## Homo sapiens B4DL32 (cDNA FLJ59922, highly similar to Keratin, type II cytoskeletal 5)

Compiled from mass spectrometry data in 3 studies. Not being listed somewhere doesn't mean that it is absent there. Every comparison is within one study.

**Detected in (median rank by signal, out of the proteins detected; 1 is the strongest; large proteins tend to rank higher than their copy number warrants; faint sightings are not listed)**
HaCaT cells  rank 2900 of 8400 (1 study)
craniopharyngioma  rank 2600 of 5300 (1 study)

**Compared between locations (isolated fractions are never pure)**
late vs early endosomes, infected without amphotericin B [Homo sapiens A549 cells]: 2.8× higher (n=3)